Mus musculus Glycerol-3-phosphate acyltransferase 4 (Gpat4)

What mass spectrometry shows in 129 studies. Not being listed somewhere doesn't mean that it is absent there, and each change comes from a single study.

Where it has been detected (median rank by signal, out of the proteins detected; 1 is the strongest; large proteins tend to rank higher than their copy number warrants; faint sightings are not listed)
• gonadal adipose tissue — rank 1300 of 6400 (1 study)
• KP-1 cells — rank 1500 of 3600 (1 study)
• gonadal white adipocytes — rank 2200 of 7600 (1 study)
• stomach — rank 2400 of 7100 (1 study)
• KPK cells — rank 1800 of 3700 (1 study)
• large intestine — rank 2500 of 7300 (1 study)
• subcutaneous adipose tissue — rank 2800 of 8700 (1 study)
• Neuro-2a cells — rank 2600 of 7200 (2 studies, 2200 to 3000)
• brown adipose tissue — rank 2200 of 4700 (6 studies, 1600 to 3200)
• subcutaneous white adipose tissue — rank 2800 of 7100 (2 studies, 1400 to 4200)
• fibroblasts — rank 3000 of 7900 (1 study)
• MIN6 cells — rank 3100 of 8300 (1 study)
• embryo head — rank 3000 of 7400 (1 study)
• visceral adipose tissue — rank 3300 of 8700 (1 study)
• ML-1 cells — rank 3100 of 7000 (1 study)
• skeletal muscle — rank 2200 of 3600 (1 study)
• adipose tissue — rank 3000 of 6500 (1 study)
• cortex — rank 3000 of 6700 (1 study)
• spinal cord neural stem cells — rank 2700 of 5400 (1 study)
• heart — rank 2700 of 5200 (2 studies, 1400 to 4100)
• cerebral cortex — rank 2900 of 5700 (2 studies, 460 to 5300)
• hippocampus — rank 3400 of 7600 (2 studies, 3200 to 3600)
• cultured hippocampal neurons — rank 2600 of 4400 (1 study)
• NIH-3T3 cells — rank 3300 of 6800 (1 study)
• spermatogonia — rank 3500 of 7300 (1 study)
• bone marrow-derived macrophages — rank 3500 of 7000 (2 studies, 2600 to 4300)
• cortical neurons — rank 3500 of 6900 (3 studies, 3000 to 4100)
• B16-F10 cells — rank 3800 of 7400 (1 study)
• brain — rank 3800 of 7500 (7 studies, 3200 to 6400)
• hepatocytes — rank 3700 of 7100 (2 studies, 3300 to 4000)
• liver — rank 3300 of 5700 (34 studies, middle half 2800 to 3600)
• colon epithelial cells — rank 3500 of 6200 (2 studies, 3200 to 3800)
• pancreatic cancer organoids — rank 3200 of 5100 (1 study)
• preosteoclasts — rank 3300 of 5600 (1 study)
• cardiomyocytes — rank 3400 of 5800 (2 studies)
• pancreatic cancer cells — rank 3900 of 7100 (1 study)
• hepatoma cells — rank 4300 of 8600 (1 study)
• B16 cells — rank 3500 of 5600 (1 study)
• cortical neurons (Mus musculus with West Nile virus) — rank 3300 of 4800 (1 study)
• BV-2 cells — rank 4300 of 8100 (1 study)
• MutuDC cells — rank 3800 of 6400 (1 study)
• J774A.1 cells — rank 3700 of 5900 (1 study)
• primary neurons — rank 4700 of 9200 (1 study)
• spleen — rank 4300 of 7600 (2 studies, 3100 to 5500)
• retina — rank 4200 of 7300 (1 study)
• hematopoietic progenitor cells — rank 4000 of 6600 (1 study)
• tenocytes — rank 4000 of 6200 (1 study)
• CD8+ T cells — rank 4300 of 7200 (2 studies, 4300 to 4400)
• C2C12 cells — rank 4400 of 7200 (1 study)
• lung fibroblasts — rank 4300 of 7100 (1 study)
• N9 microglia — rank 4100 of 6300 (1 study)
• RAW264.7 cells — rank 4200 of 6200 (1 study)
• embryonic fibroblasts — rank 4400 of 6900 (9 studies, middle half 4100 to 4700)
• hippocampal neurons — rank 4800 of 8000 (1 study)
• Th2 cells — rank 4500 of 7200 (2 studies, 4400 to 4700)
• Hepa 1-6 cells — rank 4800 of 7800 (1 study)
• NSC-34 cells — rank 4300 of 6300 (1 study)
• thoracic aorta — rank 4800 of 7900 (1 study)
• embryonic stem cells — rank 4500 of 6800 (3 studies, 3600 to 4700)
• B cells — rank 4900 of 7500 (1 study)
• muscle stem cells — rank 4700 of 6900 (1 study)
• kidney — rank 4700 of 6800 (3 studies, 1700 to 4800)
• IMG microglial cells — rank 5100 of 7800 (2 studies, 5000 to 5100)
• podocytes — rank 5000 of 7400 (1 study)
• thalamus — rank 5500 of 8800 (1 study)
• dorsal root ganglion — rank 5200 of 7600 (2 studies, 3700 to 6700)
• pancreatic islets — rank 5600 of 8500 (2 studies, 5400 to 5800)

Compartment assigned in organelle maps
• endoplasmic reticulum — cortical neurons, primary neurons, kidney, liver
• endoplasmic reticulum and golgi apparatus — E14TG2a cells

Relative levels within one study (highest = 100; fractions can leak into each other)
• liver 100, brain 46, kidney 27
• BV-2 cells 100, cultured microglia 26, microglia 17
• liver 100, brain 54, kidney 48
• heart 100, gonadal adipose tissue 84, kidney 80, subcutaneous white adipose tissue 73, down to lung 25
• fractions of 4T1 cells: 2800 g pellet 100, blebbisomes 58, motile vesicles 44, large extracellular vesicles 35, down to small extracellular vesicles 10

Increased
• activated vs naive — primary B cells from mouse lymph nodes — 2.2x (n=3)
• Compound 27 Elovl1 inhibitor (7 days) vs vehicle — membrane fraction of bone marrow cells from INR leukemic mice co-cultured with bone marrow endothelial cells — 1.7x (n=3)
• CD3/CD28 activation for 24 h vs non-stimulated, empty vector — primary CD4+ T cells from mice transduced with an empty vector — 1.7x (n=4)
• CD3/CD28 activation for 48 h vs non-stimulated, empty vector — primary CD4+ T cells from mice transduced with an empty vector — 2x (n=4)
• CD3/CD28 stimulation for 48 h vs not stimulated, Foxk1 knockout — CD8+ T cells from wild-type mice — 2.1x (n=4)
• 120 h vs 0 h — mouse embryonic stem cell-derived gastruloids — 1.8x (n=3)
• long-acting glucagon analogue vs vehicle, chow diet — liver of mice — 1.6x (n=4)
• round spermatids vs late diplotene spermatocytes — sorted male germ cells from mouse testis — 3.2x (n=3)
• zygotene vs leptotene spermatocytes — sorted male germ cells from mouse testis — 4x (n=3)
• early diplotene vs late pachytene spermatocytes — sorted male germ cells from mouse testis — 2.6x (n=3)
• cold (5 °C) vs thermoneutral (30 °C), 3 weeks — subcutaneous white adipose tissue of male C57BL/6J mice — 1.8x (n=5)

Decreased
• high-fat diet vs normal chow diet — interscapular brown adipose tissue of mice — 1.5x (n=4)
• day 3 vs day 0 of reprogramming, CYLD-deficient — mouse embryonic fibroblasts and early iPSC colonies during reprogramming with Yamanaka factors — 1.7x (n=3)
• 4 weeks vs 1 week of age — kidney of C57BL/6J mice — 1.7x (n=10)
• CCl4 vs olive oil control — liver of male C57BL/6 mice — 1.3x (n=3)
• hepatocyte Tsc1 knockout vs wild type — livers of adult female mice after 24 h fasting — 1.3x (n=4)
• hepatocyte Tsc1 knockout with RagA GTP vs wild type — livers of adult female mice after 24 h fasting — 1.6x (n=4)
• liver-specific Lonp1 knockout vs wild type — liver of mice — 3.1x (n=3)
• 32 °C vs 37 °C, both in 350 mOsm/l medium — quiescent primary lung fibroblasts from mice, grown to confluence in culture — 1.3x (n=2)

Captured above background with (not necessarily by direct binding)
• microcystin-LR beads vs empty beads, double knockout cells — microcystin-LR bead pull-downs from mouse embryonic fibroblasts — 2.1x (n=3)

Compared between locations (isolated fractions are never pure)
• villi vs crypts, both pair-fed — Mus musculus — 2.5x higher (n=7)
• lobule layer 8 vs lobule layer 1 — hepatocytes sorted by CD73 and E-cadherin from mouse liver — 2x lower (n=5)
• liver vs brain — Mus musculus — 2.2x higher (n=2)
• liver vs brain — Mus musculus — 1.8x higher (n=2)